## Mtch1 Mitochondrial carrier homolog 1 in Mus musculus (entries 1 to 167 of 335)

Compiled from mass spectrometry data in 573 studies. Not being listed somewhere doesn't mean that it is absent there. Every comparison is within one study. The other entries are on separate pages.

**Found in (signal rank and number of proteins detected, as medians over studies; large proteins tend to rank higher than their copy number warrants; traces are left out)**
  glomeruli: #790 of 9700 (1 study)
  primary neurons: #1000 of 9200 (1 study)
  C2C12 cells: #900 of 7200 (1 study)
  gastric epithelial cells: #740 of 4400 (1 study)
  adipose tissue: #910 of 6500 (1 study)
  brain endothelial cells: #740 of 4300 (5 studies, 410 to 1500)
  dentate gyrus: #740 of 3800 (2 studies, 730 to 750)
  dorsal root ganglion: #1100 of 7900 (3 studies, 710 to 2700)
  posterior presomitic mesoderm: #1000 of 7400 (1 study)
  kidney tubules: #950 of 6100 (2 studies, 820 to 1100)
  alveolar type 2 cells: #740 of 3700 (1 study)
  J774A.1 cells: #940 of 5900 (1 study)
  hepatoma cells: #1100 of 8600 (1 study)
  brainstem: #880 of 5000 (2 studies, 640 to 1100)
  thoracic aorta: #1100 of 7900 (1 study)
  hippocampal neurons: #1100 of 7300 (2 studies, 1000 to 1100)
  granulosa cells: #720 of 3200 (1 study)
  right ventricle: #930 of 4900 (3 studies, 570 to 1900)
  left ventricle: #950 of 4900 (4 studies, 570 to 2700)
  MIN6 cells: #1000 of 5600 (2 studies, 160 to 1900)
  aortic root: #700 of 2400 (1 study)
  kidney glomerulus: #1300 of 8800 (1 study)
  oocytes: #860 of 3600 (5 studies, 700 to 1400)
  cardiac outflow tract: #1100 of 6200 (1 study)
  late 2-cell embryo: #1000 of 5200 (2 studies, 960 to 1100)
  spinal cord stem cell cultures: #1300 of 7700 (1 study)
  anterior presomitic mesoderm: #1300 of 7500 (1 study)
  retina: #1000 of 4500 (10 studies, middle half 880 to 1400)
  thalamus: #1400 of 8800 (1 study)
  back skin dermis: #660 of 1900 (1 study)
  late 1-cell embryo: #1100 of 5200 (2 studies, 1000 to 1200)
  cardiomyocytes: #650 of 1800 (3 studies, 540 to 1100)
  MII oocytes: #1100 of 5200 (3 studies, 730 to 1200)
  brown adipose tissue: #1100 of 4600 (9 studies, middle half 970 to 1200)
  spinal cord: #900 of 3300 (4 studies, 590 to 1100)
  somites: #1400 of 7500 (1 study)
  right atrium: #1200 of 5500 (2 studies, 510 to 1900)
  hypothalamus: #1100 of 5000 (8 studies, middle half 950 to 1300)
  cerebral cortex: #1100 of 5000 (13 studies, middle half 1100 to 1500)
  sciatic nerve: #1300 of 6400 (5 studies, 1200 to 2100)
  cortical neurons: #1200 of 5200 (8 studies, middle half 700 to 1400)
  lymph node fibroblastic reticular cells: #890 of 2800 (1 study)
  cultured hippocampal neurons: #1100 of 4400 (1 study)
  circle of Willis: #1100 of 4000 (1 study)
  tenocytes: #1400 of 6200 (1 study)
  sperm: #1100 of 4200 (3 studies, 970 to 2400)
  cerebellum: #1200 of 4500 (10 studies, middle half 910 to 1500)
  ovary: #1500 of 6900 (2 studies, 1000 to 1900)
  neural retina: #1400 of 6200 (2 studies, 1100 to 1700)
  cortex: #1300 of 5400 (2 studies, 1000 to 1600)
  kidney: #1300 of 5200 (24 studies, middle half 1100 to 1500)
  hippocampus: #1200 of 4300 (38 studies, middle half 1000 to 1300)
  left atrium: #1300 of 5300 (2 studies, 500 to 2100)
  embryonic cerebral cortex: #1400 of 6200 (2 studies, 1100 to 1700)
  ear dermis: #810 of 2000 (1 study)
  brain: #1300 of 5200 (42 studies, middle half 1000 to 1900)
  superior mesenteric artery: #930 of 2400 (1 study)
  medial prefrontal cortex: #930 of 2400 (1 study)
  corpus callosum: #1400 of 5100 (2 studies, 1000 to 1800)
  B16 cells: #1400 of 5600 (1 study)
  cultured microglia: #1600 of 7000 (1 study)
  hippocampal CA pyramidal cell layer: #1200 of 3800 (1 study)
  lung: #1600 of 6000 (16 studies, middle half 1400 to 2200)
  embryonic fibroblasts: #1600 of 6400 (20 studies, middle half 1300 to 2600)
  prefrontal cortex: #1500 of 5600 (4 studies, 580 to 1900)
  frontal cortex: #1500 of 5400 (2 studies, 1200 to 1700)
  Neuro-2a cells: #1500 of 5200 (4 studies, 1000 to 2100)
  forebrain excitatory neurons: #1400 of 4700 (1 study)
  mixed forebrain culture: #1200 of 3300 (1 study)
  bone marrow-derived macrophages: #1600 of 6200 (7 studies, 1300 to 3600)
  stomach: #1800 of 7700 (3 studies, 1700 to 2100)
  striatum: #1600 of 5700 (7 studies, 600 to 3600)
  cortical cultures (Mus musculus with Human alphaherpesvirus 1): #1300 of 4100 (1 study)
  gonadal white adipocytes: #1800 of 7600 (1 study)
  embryo head: #1800 of 7400 (1 study)
  spinal cord macrophages: #2000 of 8400 (1 study)
  subcutaneous adipose tissue: #2000 of 8700 (1 study)
  calvarial osteoblasts: #1500 of 4800 (1 study)
  fibroblasts: #1700 of 6400 (2 studies, 1600 to 1900)
  podocytes: #1600 of 5500 (2 studies, 790 to 2400)
  hepatocytes: #1800 of 6600 (3 studies, 1200 to 3100)
  olfactory bulb: #1300 of 3600 (3 studies, 1300 to 1800)
  LLC cells: #1700 of 5500 (1 study)
  C2C12 myotubes: #1400 of 3700 (4 studies, 1100 to 1600)
  intestinal epithelial cells: #2000 of 7300 (1 study)
  full-grown oocytes: #1400 of 3800 (2 studies, 1400 to 1500)
  liver-recruited macrophages: #1600 of 4600 (1 study)
  microglia: #1800 of 6100 (8 studies, middle half 1300 to 2900)
  cortical astrocytes: #1900 of 6500 (1 study)
  dentate gyrus granule cell layer: #1500 of 3700 (1 study)
  heart: #1600 of 4300 (26 studies, middle half 1200 to 1700)
  pancreatic islets: #2100 of 7200 (4 studies, 1700 to 2900)
  visceral adipose tissue: #1900 of 6300 (2 studies, 1700 to 2200)
  heart left ventricle: #1600 of 4200 (5 studies, 570 to 2200)
  EpH4 cells: #1100 of 1800 (1 study)
  IMG microglial cells: #2200 of 7700 (2 studies, 2100 to 2200)
  GT1-7 cells: #1500 of 3700 (1 study)
  Y1 cells: #1500 of 3400 (1 study)
  muscle stem cells: #1900 of 5900 (2 studies, 1700 to 2100)
  spinal cord neural stem cells: #1800 of 5400 (1 study)
  induced regulatory T cells: #1600 of 3800 (1 study)
  cortical cultures: #1700 of 4200 (1 study)
  glomerulus: #1600 of 4200 (5 studies, 770 to 3600)
  quadriceps muscle: #1700 of 4700 (2 studies, 1200 to 2300)
  thymus: #2300 of 7800 (3 studies, 1700 to 2300)
  monocytic MDSCs: #1100 of 1900 (1 study)
  glomerular endothelial cells: #1600 of 4000 (1 study)
  colon epithelial cells: #2000 of 5800 (4 studies, 1600 to 4000)
  small intestine epithelium: #1700 of 4200 (2 studies, 1500 to 1900)
  mesangial cells: #1500 of 3500 (1 study)
  NSC-34 cells: #2100 of 6300 (1 study)
  small intestine: #2200 of 6900 (1 study)
  medial forebrain bundle: #1000 of 1500 (1 study)
  colon: #2300 of 7500 (5 studies, 1600 to 4300)
  cecal submucosal edema: #1200 of 2100 (1 study)
  hippocampal slice culture: #1100 of 1800 (1 study)
  MEF cells: #1900 of 5100 (1 study)
  head: #2000 of 5800 (1 study)
  skin fibroblasts: #2000 of 5400 (1 study)
  liver: #2100 of 5600 (55 studies, middle half 1800 to 2500)
  cortico-hippocampal neurons: #1700 of 3800 (1 study)
  primary myoblasts: #2000 of 5000 (2 studies, 1800 to 2100)
  BV-2 cells: #2500 of 8100 (1 study)
  B16-F10 cells: #2400 of 7400 (1 study)
  BMA3.1A7 cells: #2100 of 5500 (1 study)
  inhibitory forebrain neurons: #1800 of 3800 (1 study)
  distal colon: #2200 of 6000 (1 study)
  ventral tegmental area: #1600 of 3200 (1 study)
  motor cortex: #1300 of 2100 (1 study)
  Hepa 1-6 cells: #2500 of 7800 (1 study)
  kidney (Mus musculus with Mouse kidney parvovirus): #1300 of 2100 (1 study)
  RAW264.7 cells: #2200 of 5500 (2 studies, 2100 to 2200)
  lung tumor: #2100 of 5000 (2 studies, 1800 to 2300)
  tendon: #1800 of 3600 (1 study)
  tibialis anterior muscle: #1600 of 3000 (1 study)
  2-cell embryo: #1400 of 2200 (1 study)
  lung fibroblasts: #2600 of 7100 (1 study)
  splenic red pulp macrophages: #2500 of 6400 (1 study)
  oocytes and preimplantation embryos: #1600 of 2600 (1 study)
  large intestine: #2600 of 7300 (1 study)
  Purkinje cells: #1600 of 2600 (1 study)
  lens: #1700 of 3100 (2 studies, 1500 to 2000)
  cancer-associated fibroblasts: #2300 of 5500 (1 study)
  Pfa1 cells: #2000 of 4100 (1 study)
  forebrain: #2700 of 7600 (1 study)
  preosteoclasts: #2300 of 5600 (1 study)
  aorta: #2100 of 4400 (3 studies, 1900 to 2500)
  pancreatic epithelial cells: #2300 of 5400 (1 study)
  proximal colon: #2400 of 5900 (1 study)
  embryo: #2300 of 5400 (2 studies, 1800 to 2800)
  jejunum: #2300 of 5400 (3 studies, 1300 to 3000)
  cecum: #2100 of 4200 (1 study)
  gonadal adipose tissue: #2600 of 6400 (1 study)
  gastrocnemius muscle: #2100 of 4100 (3 studies, 1200 to 2400)
  NCU10K cells: #2000 of 3600 (1 study)
  soleus muscle: #2300 of 4900 (4 studies, 1900 to 3200)
  astrocytes: #2700 of 6800 (2 studies, 2100 to 3400)
  spleen: #2900 of 7500 (9 studies, middle half 2600 to 3300)
  testis: #3000 of 7800 (4 studies, 1500 to 3200)
  bEnd.3 cells: #2500 of 5300 (2 studies, 1900 to 3000)
  NIH-3T3 cells: #2600 of 5700 (5 studies, 1200 to 3300)
  subcutaneous white adipose tissue: #2700 of 6100 (3 studies, 2300 to 3400)
  heart infarct border zone: #1800 of 2900 (1 study)
  embryonic stem cells: #2600 of 5700 (11 studies, middle half 1800 to 3500)
  E0771 cells: #2700 of 6000 (1 study)
  LM3 cells: #2700 of 5800 (1 study)
  skeletal muscle: #2200 of 3800 (8 studies, middle half 1700 to 2600)